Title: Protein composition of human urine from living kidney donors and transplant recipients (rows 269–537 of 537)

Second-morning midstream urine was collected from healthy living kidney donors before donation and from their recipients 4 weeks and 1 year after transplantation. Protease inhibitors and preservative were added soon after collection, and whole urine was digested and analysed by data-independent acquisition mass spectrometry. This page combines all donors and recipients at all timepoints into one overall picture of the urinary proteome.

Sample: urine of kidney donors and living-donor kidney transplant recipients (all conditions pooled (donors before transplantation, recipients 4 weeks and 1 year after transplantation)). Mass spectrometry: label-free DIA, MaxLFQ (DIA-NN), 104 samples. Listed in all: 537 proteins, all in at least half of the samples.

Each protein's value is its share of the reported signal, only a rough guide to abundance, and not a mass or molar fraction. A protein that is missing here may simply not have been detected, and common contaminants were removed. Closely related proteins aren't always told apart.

Heat shock protein HSP 90-alpha (HSP90AA1): 100 ppm, seen in 81 of 104; Immunoglobulin heavy variable 3-9 (IGHV3-9/IGHV3-43D): 100 ppm, seen in 98 of 104; Complement factor H-related protein 4 (CFHR4): 100 ppm, seen in 69 of 104; Carbonic anhydrase 2 (CA2): 100 ppm, seen in 86 of 104; NPC intracellular cholesterol transporter 2 (NPC2): 99 ppm, seen in 91 of 104; IgGFc-binding protein (FCGBP): 98 ppm, seen in 81 of 104; L-lactate dehydrogenase A chain (LDHA): 97 ppm, seen in 100 of 104; Hepatocyte growth factor activator serine protease (HGFAC): 95 ppm, seen in 91 of 104; Fatty acid-binding protein, heart (FABP3): 94 ppm, seen in 81 of 104; Heat shock 70 kDa protein 1A (HSPA1A/HSPA1B): 94 ppm, seen in 97 of 104; Dipeptidyl peptidase 2 (DPP7): 93 ppm, seen in 100 of 104; Cytosolic non-specific dipeptidase (CNDP2): 92 ppm, seen in 96 of 104; Collagen alpha-1(XVIII) chain (COL18A1): 92 ppm, seen in 85 of 104; Fibrillin-1 (FBN1): 92 ppm, seen in 90 of 104; Collagen alpha-2(IV) chain (COL4A2): 91 ppm, seen in 98 of 104; Tripeptidyl-peptidase 1 (TPP1): 91 ppm, seen in 90 of 104; Pigment epithelium-derived factor (SERPINF1): 90 ppm, seen in 89 of 104; IST1 homolog (IST1): 90 ppm, seen in 96 of 104; Epididymis-specific alpha-mannosidase (MAN2B2): 89 ppm, seen in 91 of 104; Neuronal growth regulator 1 (NEGR1): 87 ppm, seen in 87 of 104.
14-3-3 protein zeta/delta (YWHAZ): 86 ppm, seen in 95 of 104; Plastin-2 (LCP1): 86 ppm, seen in 88 of 104; EGF-containing fibulin-like extracellular matrix protein 2 (EFEMP2): 86 ppm, seen in 91 of 104; Tetranectin (CLEC3B): 86 ppm, seen in 93 of 104; Malate dehydrogenase, cytoplasmic (MDH1): 85 ppm, seen in 88 of 104; Myeloperoxidase (MPO): 84 ppm, seen in 68 of 104; Junctional adhesion molecule A (F11R): 84 ppm, seen in 76 of 104; Hepatitis A virus cellular receptor 2 (HAVCR2): 84 ppm, seen in 78 of 104; Procathepsin L (CTSL): 84 ppm, seen in 88 of 104; CD177 antigen (CD177): 84 ppm, seen in 82 of 104; Argininosuccinate synthase (ASS1): 83 ppm, seen in 91 of 104; Gamma-glutamylcyclotransferase (GGCT): 82 ppm, seen in 101 of 104; Tumor necrosis factor receptor superfamily member 1A (TNFRSF1A): 80 ppm, seen in 96 of 104; Transmembrane protein 106B (TMEM106B): 79 ppm, seen in 87 of 104; Stomatin (STOM): 79 ppm, seen in 95 of 104; Fructose-bisphosphate aldolase A (ALDOA): 78 ppm, seen in 96 of 104; Interleukin-6 receptor subunit beta (IL6ST): 78 ppm, seen in 95 of 104; Inter-alpha-trypsin inhibitor heavy chain H2 (ITIH2): 77 ppm, seen in 78 of 104; 6-phosphogluconolactonase (PGLS): 77 ppm, seen in 86 of 104; Immunoglobulin lambda variable 3-21 (IGLV3-21): 77 ppm, seen in 72 of 104.
Cell surface glycoprotein MUC18 (MCAM): 77 ppm, seen in 93 of 104; Fibroleukin (FGL2): 75 ppm, seen in 85 of 104; Amino acid transporter heavy chain SLC3A2 (SLC3A2): 73 ppm, seen in 94 of 104; Napsin-A (NAPSA): 73 ppm, seen in 78 of 104; Solute carrier family 12 member 1 (SLC12A1): 73 ppm, seen in 87 of 104; Immunoglobulin lambda variable 8-61 (IGLV8-61): 72 ppm, seen in 76 of 104; Kunitz-type protease inhibitor 1 (SPINT1): 72 ppm, seen in 93 of 104; Desmoplakin (DSP): 72 ppm, seen in 78 of 104; Alpha-2-antiplasmin (SERPINF2): 71 ppm, seen in 82 of 104; Amyloid-beta precursor protein (APP): 71 ppm, seen in 86 of 104; Type 2 lactosamine alpha-2,3-sialyltransferase (ST3GAL6): 71 ppm, seen in 73 of 104; Alpha-galactosidase A (GLA): 71 ppm, seen in 100 of 104; Laminin subunit gamma-1 (LAMC1): 70 ppm, seen in 81 of 104; Cadherin-2 (CDH2): 70 ppm, seen in 81 of 104; Putative phospholipase B-like 2 (PLBD2): 69 ppm, seen in 87 of 104; Contactin-1 (CNTN1): 67 ppm, seen in 95 of 104; Ephrin type-B receptor 6 (EPHB6): 66 ppm, seen in 88 of 104; Melanotransferrin (MELTF): 66 ppm, seen in 72 of 104; Neural cell adhesion molecule 1 (NCAM1): 65 ppm, seen in 87 of 104; Peptidyl-glycine alpha-amidating monooxygenase (PAM): 65 ppm, seen in 86 of 104.
Ephrin type-B receptor 3 (EPHB3): 65 ppm, seen in 86 of 104; Guanine nucleotide-binding protein G(I)/G(S)/G(T) subunit beta-1 (GNB1): 64 ppm, seen in 92 of 104; Alpha-enolase (ENO1): 63 ppm, seen in 89 of 104; Kallistatin (SERPINA4): 63 ppm, seen in 95 of 104; Ras-related protein Rap-1A (RAP1A): 63 ppm, seen in 91 of 104; Aspartate aminotransferase, cytoplasmic (GOT1): 62 ppm, seen in 90 of 104; Beta-2-microglobulin (B2M): 62 ppm, seen in 70 of 104; Cartilage intermediate layer protein 2 (CILP2): 61 ppm, seen in 90 of 104; Ras-related protein Rab-5B (RAB5B): 60 ppm, seen in 92 of 104; Aldehyde dehydrogenase 1A1 (ALDH1A1): 60 ppm, seen in 81 of 104; Inactive tyrosine-protein kinase transmembrane receptor ROR1 (ROR1): 60 ppm, seen in 90 of 104; Cadherin-related family member 5 (CDHR5): 60 ppm, seen in 94 of 104; L-selectin (SELL): 60 ppm, seen in 78 of 104; Insulin-like growth factor-binding protein 3 (IGFBP3): 60 ppm, seen in 79 of 104; Profilin-1 (PFN1): 60 ppm, seen in 62 of 104; Immunoglobulin lambda variable 3-19 (IGLV3-19): 59 ppm, seen in 82 of 104; F-actin-capping protein subunit alpha-2 (CAPZA2): 59 ppm, seen in 81 of 104; Beta-hexosaminidase subunit beta (HEXB): 58 ppm, seen in 86 of 104; Retinoic acid-induced protein 3 (GPRC5A): 56 ppm, seen in 86 of 104; Inter-alpha-trypsin inhibitor heavy chain H1 (ITIH1): 56 ppm, seen in 76 of 104.
Serum amyloid P-component (APCS): 55 ppm, seen in 80 of 104; Neural cell adhesion molecule L1-like protein (CHL1): 55 ppm, seen in 78 of 104; Annexin A3 (ANXA3): 55 ppm, seen in 73 of 104; Junctional adhesion molecule-like (JAML): 55 ppm, seen in 61 of 104; Eukaryotic translation initiation factor 6 (EIF6): 54 ppm, seen in 59 of 104; Pantetheinase (VNN1): 54 ppm, seen in 81 of 104; Cadherin-13 (CDH13): 54 ppm, seen in 76 of 104; Peroxiredoxin-2 (PRDX2): 54 ppm, seen in 86 of 104; Leukocyte-associated immunoglobulin-like receptor 1 (LAIR1): 53 ppm, seen in 66 of 104; Macrophage colony-stimulating factor 1 (CSF1): 53 ppm, seen in 75 of 104; Thyrotropin-releasing hormone-degrading ectoenzyme (TRHDE): 52 ppm, seen in 69 of 104; Plasma alpha-L-fucosidase (FUCA2): 52 ppm, seen in 83 of 104; Liver-expressed antimicrobial peptide 2 (LEAP2): 52 ppm, seen in 84 of 104; Ras-related C3 botulinum toxin substrate 2 (RAC2/RAC3/RAC1): 50 ppm, seen in 86 of 104; Beta-1,4-glucuronyltransferase 1 (B4GAT1): 50 ppm, seen in 91 of 104; Ras-related protein Ral-A (RALA): 50 ppm, seen in 87 of 104; Cysteine-rich secretory protein 3 (CRISP3): 50 ppm, seen in 87 of 104; Cochlin (COCH): 49 ppm, seen in 80 of 104; Retinol-binding protein 5 (RBP5): 49 ppm, seen in 86 of 104; Vacuolar protein sorting-associated protein 4B (VPS4B): 48 ppm, seen in 83 of 104.
Olfactomedin-4 (OLFM4): 48 ppm, seen in 87 of 104; Adenosylhomocysteinase (AHCY): 48 ppm, seen in 80 of 104; Tropomyosin alpha-3 chain (TPM3): 47 ppm, seen in 73 of 104; Sortilin (SORT1): 47 ppm, seen in 75 of 104; Carboxypeptidase E (CPE): 47 ppm, seen in 76 of 104; Collectin-12 (COLEC12): 46 ppm, seen in 56 of 104; Twisted gastrulation protein homolog 1 (TWSG1): 46 ppm, seen in 71 of 104; Arylsulfatase A (ARSA): 46 ppm, seen in 82 of 104; Prostasin (PRSS8): 46 ppm, seen in 90 of 104; Cholesteryl ester transfer protein (CETP): 46 ppm, seen in 75 of 104; Immunoglobulin lambda variable 7-46 (IGLV7-46): 44 ppm, seen in 79 of 104; 2-oxoglutarate and iron-dependent oxygenase domain-containing protein 3 (OGFOD3): 44 ppm, seen in 74 of 104; Copine-3 (CPNE3): 43 ppm, seen in 89 of 104; Multiple epidermal growth factor-like domains protein 8 (MEGF8): 43 ppm, seen in 77 of 104; Transmembrane emp24 domain-containing protein 7 (TMED7): 42 ppm, seen in 75 of 104; Transaldolase (TALDO1): 42 ppm, seen in 72 of 104; Carbonyl reductase [NADPH] 1 (CBR1): 42 ppm, seen in 87 of 104; Metalloproteinase inhibitor 1 (TIMP1): 41 ppm, seen in 69 of 104; Prominin-1 (PROM1): 41 ppm, seen in 82 of 104; Prominin-2 (PROM2): 41 ppm, seen in 81 of 104.
Ficolin-2 (FCN2): 41 ppm, seen in 74 of 104; Platelet glycoprotein Ib alpha chain (GP1BA): 40 ppm, seen in 57 of 104; Tenascin-X (TNXB): 40 ppm, seen in 79 of 104; Phosphatidylethanolamine-binding protein 1 (PEBP1): 40 ppm, seen in 65 of 104; Vacuolar protein sorting-associated protein 4A (VPS4A): 40 ppm, seen in 70 of 104; Ribonuclease T2 (RNASET2): 40 ppm, seen in 72 of 104; Beta-mannosidase (MANBA): 39 ppm, seen in 85 of 104; Immunoglobulin J chain (JCHAIN): 38 ppm, seen in 68 of 104; Uroplakin-1a (UPK1A): 38 ppm, seen in 75 of 104; Diamine oxidase [copper-containing] (AOC1): 38 ppm, seen in 74 of 104; Membrane cofactor protein (CD46): 38 ppm, seen in 70 of 104; E3 ubiquitin-protein ligase RNF149 (RNF149): 37 ppm, seen in 87 of 104; Charged multivesicular body protein 5 (CHMP5): 37 ppm, seen in 81 of 104; Protein FAM151A (FAM151A): 37 ppm, seen in 64 of 104; Procollagen C-endopeptidase enhancer 1 (PCOLCE): 37 ppm, seen in 71 of 104; Cell adhesion molecule 3 (CADM3): 37 ppm, seen in 65 of 104; Osteoclast-associated immunoglobulin-like receptor (OSCAR): 37 ppm, seen in 71 of 104; Mucin-5B (MUC5B): 37 ppm, seen in 58 of 104; Endoplasmic reticulum chaperone BiP (HSPA5): 36 ppm, seen in 80 of 104; Uroplakin-2 (UPK2): 36 ppm, seen in 72 of 104.
Alpha-actinin-4 (ACTN4): 35 ppm, seen in 76 of 104; Syndecan-4 (SDC4): 35 ppm, seen in 63 of 104; Guanine nucleotide-binding protein G(i) subunit alpha-1 (GNAI1): 35 ppm, seen in 83 of 104; Ephrin-B1 (EFNB1): 35 ppm, seen in 72 of 104; Cell adhesion molecule 1 (CADM1): 34 ppm, seen in 64 of 104; Catalase (CAT): 34 ppm, seen in 80 of 104; Plexin domain-containing protein 2 (PLXDC2): 34 ppm, seen in 88 of 104; Basal cell adhesion molecule (BCAM): 33 ppm, seen in 79 of 104; Urokinase plasminogen activator surface receptor (PLAUR): 33 ppm, seen in 78 of 104; Thioredoxin (TXN): 32 ppm, seen in 79 of 104; Complement C4-A (C4A): 32 ppm, seen in 66 of 104; Sortilin-related receptor (SORL1): 32 ppm, seen in 77 of 104; Alpha-N-acetylgalactosaminidase (NAGA): 32 ppm, seen in 61 of 104; Purine nucleoside phosphorylase (PNP): 31 ppm, seen in 88 of 104; Ly6/PLAUR domain-containing protein 3 (LYPD3): 31 ppm, seen in 71 of 104; Endonuclease domain-containing 1 protein (ENDOD1): 31 ppm, seen in 60 of 104; Protocadherin gamma-C3 (PCDHGC3): 31 ppm, seen in 76 of 104; Adiponectin (ADIPOQ): 31 ppm, seen in 68 of 104; Limbic system-associated membrane protein (LSAMP): 30 ppm, seen in 71 of 104; Desmoglein-2 (DSG2): 30 ppm, seen in 70 of 104.
Heparin cofactor 2 (SERPIND1): 30 ppm, seen in 66 of 104; Collagen alpha-3(VI) chain (COL6A3): 30 ppm, seen in 81 of 104; Transmembrane glycoprotein NMB (GPNMB): 29 ppm, seen in 61 of 104; Retinol-binding protein 2 (RBP2): 29 ppm, seen in 55 of 104; Peroxiredoxin-6 (PRDX6): 29 ppm, seen in 69 of 104; CD166 antigen (ALCAM): 28 ppm, seen in 71 of 104; Ras-related protein Rab-7a (RAB7A): 28 ppm, seen in 71 of 104; Angiotensin-converting enzyme (ACE): 28 ppm, seen in 71 of 104; Myocilin (MYOC): 28 ppm, seen in 60 of 104; CMRF35-like molecule 1 (CD300LF): 28 ppm, seen in 73 of 104; Vitamin K-dependent protein S (PROS1): 28 ppm, seen in 69 of 104; Calpain-7 (CAPN7): 27 ppm, seen in 69 of 104; Lysosomal phospholipase A and acyltransferase (PLA2G15): 27 ppm, seen in 75 of 104; Cadherin-5 (CDH5): 27 ppm, seen in 65 of 104; Solute carrier family 2, facilitated glucose transporter member 5 (SLC2A5): 26 ppm, seen in 64 of 104; Atrial natriuretic peptide receptor 3 (NPR3): 26 ppm, seen in 68 of 104; Neutrophil defensin 1 (DEFA1/DEFA3): 26 ppm, seen in 58 of 104; F-actin-capping protein subunit beta (CAPZB): 25 ppm, seen in 83 of 104; Phosphoglycerate mutase 1 (PGAM1): 25 ppm, seen in 75 of 104; Latent-transforming growth factor beta-binding protein 1 (LTBP1): 25 ppm, seen in 72 of 104.
Kallikrein-1 (KLK1): 25 ppm, seen in 58 of 104; Lymphocyte antigen 6D (LY6D): 25 ppm, seen in 65 of 104; Nectin-4 (NECTIN4): 25 ppm, seen in 73 of 104; Tenascin (TNC): 24 ppm, seen in 72 of 104; Fibulin-7 (FBLN7): 24 ppm, seen in 67 of 104; Lithostathine-1-beta (REG1B): 24 ppm, seen in 55 of 104; Leukocyte surface antigen CD47 (CD47): 24 ppm, seen in 70 of 104; 6-phosphogluconate dehydrogenase, decarboxylating (PGD): 23 ppm, seen in 65 of 104; Serine hydroxymethyltransferase, cytosolic (SHMT1): 23 ppm, seen in 67 of 104; Growth arrest-specific protein 6 (GAS6): 23 ppm, seen in 54 of 104; Tubulin alpha-1B chain (TUBA1B/TUBA1A/TUBA1C): 23 ppm, seen in 79 of 104; Semaphorin-5A (SEMA5A): 23 ppm, seen in 68 of 104; Latent-transforming growth factor beta-binding protein 2 (LTBP2): 23 ppm, seen in 62 of 104; Golgi apparatus protein 1 (GLG1): 23 ppm, seen in 73 of 104; Creatine kinase B-type (CKB): 22 ppm, seen in 54 of 104; Nectin-1 (NECTIN1): 22 ppm, seen in 75 of 104; SPARC-like protein 1 (SPARCL1): 22 ppm, seen in 60 of 104; Cofilin-1 (CFL1): 22 ppm, seen in 71 of 104; Arylsulfatase B (ARSB): 22 ppm, seen in 74 of 104; Glypican-1 (GPC1): 22 ppm, seen in 62 of 104.
14-3-3 protein epsilon (YWHAE): 21 ppm, seen in 72 of 104; Gamma-butyrobetaine dioxygenase (BBOX1): 21 ppm, seen in 54 of 104; Annexin A6 (ANXA6): 21 ppm, seen in 77 of 104; V-set and immunoglobulin domain-containing protein 4 (VSIG4): 21 ppm, seen in 55 of 104; Neurotrimin (NTM): 21 ppm, seen in 69 of 104; Complement component C8 alpha chain (C8A): 21 ppm, seen in 54 of 104; Vacuolar protein sorting-associated protein VTA1 homolog (VTA1): 20 ppm, seen in 55 of 104; Retinoic acid receptor responder protein 1 (RARRES1): 20 ppm, seen in 61 of 104; Immunoglobulin heavy variable 3-49 (IGHV3-49): 20 ppm, seen in 64 of 104; Ephrin type-B receptor 2 (EPHB2): 20 ppm, seen in 77 of 104; CD160 antigen (CD160): 19 ppm, seen in 70 of 104; Complement component C6 (C6): 19 ppm, seen in 55 of 104; Triosephosphate isomerase (TPI1): 19 ppm, seen in 66 of 104; Peptidyl-prolyl cis-trans isomerase C (PPIC): 19 ppm, seen in 65 of 104; Tetraspanin-1 (TSPAN1): 18 ppm, seen in 71 of 104; Glutathione S-transferase omega-1 (GSTO1): 18 ppm, seen in 68 of 104; Cartilage acidic protein 1 (CRTAC1): 18 ppm, seen in 67 of 104; Transketolase (TKT): 17 ppm, seen in 60 of 104; Voltage-dependent calcium channel subunit alpha-2/delta-1 (CACNA2D1): 17 ppm, seen in 59 of 104; Calpain-1 catalytic subunit (CAPN1): 17 ppm, seen in 61 of 104.
Insulin-like growth factor-binding protein complex acid labile subunit (IGFALS): 17 ppm, seen in 68 of 104; Neogenin (NEO1): 17 ppm, seen in 59 of 104; Retinoic acid receptor responder protein 2 (RARRES2): 17 ppm, seen in 67 of 104; Macrophage-capping protein (CAPG): 16 ppm, seen in 60 of 104; Coatomer subunit beta' (COPB2): 16 ppm, seen in 72 of 104; Pro-cathepsin H (CTSH): 16 ppm, seen in 74 of 104; Intraflagellar transport protein 25 homolog (IFT25): 16 ppm, seen in 55 of 104; Lysosomal alpha-mannosidase (MAN2B1): 16 ppm, seen in 66 of 104; Extracellular matrix protein 1 (ECM1): 16 ppm, seen in 59 of 104; Prostaglandin reductase 1 (PTGR1): 16 ppm, seen in 70 of 104; Neuroserpin (SERPINI1): 15 ppm, seen in 65 of 104; Putative protein-lysine deacylase ABHD14B (ABHD14B): 15 ppm, seen in 64 of 104; ADP-ribosyl cyclase/cyclic ADP-ribose hydrolase 2 (BST1): 15 ppm, seen in 60 of 104; ATP-dependent translocase ABCB1 (ABCB1): 14 ppm, seen in 68 of 104; Rab GDP dissociation inhibitor beta (GDI2): 14 ppm, seen in 57 of 104; Immunoglobulin lambda variable 3-25 (IGLV3-25): 14 ppm, seen in 53 of 104; Acylamino-acid-releasing enzyme (APEH): 14 ppm, seen in 63 of 104; Protein HEG homolog 1 (HEG1): 14 ppm, seen in 56 of 104; Thrombospondin-1 (THBS1): 14 ppm, seen in 61 of 104; Protein FAM3C (FAM3C): 14 ppm, seen in 53 of 104.
Lysosomal protective protein (CTSA): 14 ppm, seen in 59 of 104; Lipopolysaccharide-binding protein (LBP): 14 ppm, seen in 54 of 104; Xaa-Pro dipeptidase (PEPD): 13 ppm, seen in 67 of 104; Interleukin-1 receptor type 2 (IL1R2): 13 ppm, seen in 68 of 104; Ketimine reductase mu-crystallin (CRYM): 13 ppm, seen in 64 of 104; Proteasome subunit alpha type-7 (PSMA7): 13 ppm, seen in 63 of 104; Peptidyl-prolyl cis-trans isomerase A (PPIA): 13 ppm, seen in 52 of 104; Heat shock protein HSP 90-beta (HSP90AB1): 13 ppm, seen in 68 of 104; Coagulation factor XI (F11): 13 ppm, seen in 64 of 104; Complement factor H-related protein 1 (CFHR1): 13 ppm, seen in 59 of 104; Ras-related protein Rab-11A (RAB11A/RAB11B): 12 ppm, seen in 52 of 104; Endothelial cell-selective adhesion molecule (ESAM): 12 ppm, seen in 54 of 104; Kunitz-type protease inhibitor 2 (SPINT2): 12 ppm, seen in 70 of 104; Hepatocyte growth factor-like protein (MST1): 12 ppm, seen in 57 of 104; FRAS1-related extracellular matrix protein 2 (FREM2): 12 ppm, seen in 54 of 104; Ferritin light chain (FTL): 11 ppm, seen in 63 of 104; BAR/IMD domain-containing adapter protein 2 (BAIAP2): 11 ppm, seen in 54 of 104; Mammalian ependymin-related protein 1 (EPDR1): 11 ppm, seen in 56 of 104; Tumor susceptibility gene 101 protein (TSG101): 11 ppm, seen in 60 of 104; Lymphocyte function-associated antigen 3 (CD58): 11 ppm, seen in 57 of 104.
Lysosomal acid glucosylceramidase (GBA1): 10 ppm, seen in 58 of 104; Ephrin type-A receptor 4 (EPHA4): 10 ppm, seen in 61 of 104; Rho GDP-dissociation inhibitor 1 (ARHGDIA): 9.3 ppm, seen in 54 of 104; Dehydrogenase/reductase SDR family member 6 (BDH2): 8.9 ppm, seen in 52 of 104; Peroxiredoxin-1 (PRDX1): 8.8 ppm, seen in 52 of 104; Ephrin-A1 (EFNA1): 8.5 ppm, seen in 54 of 104; Rho-related GTP-binding protein RhoC (RHOC/RHOA): 8 ppm, seen in 60 of 104; Trans-Golgi network integral membrane protein 2 (TGOLN2): 6.5 ppm, seen in 63 of 104; Scavenger receptor cysteine-rich type 1 protein M130 (CD163): 5 ppm, seen in 55 of 104.